**yusV – Probable siderophore transport system ATP-binding protein YusV in Bacillus subtilis [O32188]**

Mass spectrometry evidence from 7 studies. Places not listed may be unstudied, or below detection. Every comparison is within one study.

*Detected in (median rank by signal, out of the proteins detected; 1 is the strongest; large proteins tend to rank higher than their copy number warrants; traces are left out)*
• cultured cells: rank 790 of 1700 (6 studies, 460 to 1300)
• pellicle biofilm: rank 1200 of 2500 (1 study)

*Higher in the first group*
• 3% ethanol (60 min) vs untreated, in stressosome deletion strain, in Bacillus subtilis PY79 cells with clean deletion of rsbRA-rsbS and all other stressosome components: 1.7x (n=3)
• 20 h vs 8 h of biofilm growth, in pellicle biofilm of Bacillus subtilis NCIB 3610: 2.2x (n=3)

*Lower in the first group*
• transition phase vs late exponential phase, (p)ppGpp0 ymcA double mutant, in Bacillus subtilis 168 cells grown in LB: 2x (n=4)
• ymcA deletion vs wild type, late exponential phase, in Bacillus subtilis 168 cells grown in LB: 2x (n=4)
• ymcA deletion vs (p)ppGpp0 parent, late exponential phase, in Bacillus subtilis 168 cells grown in LB: 1.6x (n=4)